== TNC Tenascin in Gallus gallus ==

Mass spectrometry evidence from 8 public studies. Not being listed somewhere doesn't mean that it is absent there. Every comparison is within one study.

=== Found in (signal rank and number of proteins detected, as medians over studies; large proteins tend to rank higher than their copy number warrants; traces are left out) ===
egg vitelline membrane: #40 of 120 (1 study)
blood plasma: #140 of 660 (1 study)
brain: #480 of 6300 (1 study)
embryonic fibroblasts: #730 of 2300 (1 study)
bursa of Fabricius (Gallus gallus with Reticuloendotheliosis virus): #1200 of 5600 (1 study)
liver: #1400 of 5300 (1 study)
chondrogenic micromass culture: #1700 of 5900 (1 study)

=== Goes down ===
severe necrotic enteritis vs control — blood plasma of broiler chickens — 1.9× (n=9)
day 6 vs day 1 of chondrogenic culture — chondrogenic micromass cultures from chicken embryonic limb bud chondroprogenitor cells — 2× (n=3)
28 days storage at 20°C vs freshly laid — vitelline membrane of eggs from laying hens — 6.1× (n=4)
28 days storage at 20°C vs 28 days at 4°C — vitelline membrane of eggs from laying hens — 6.6× (n=6)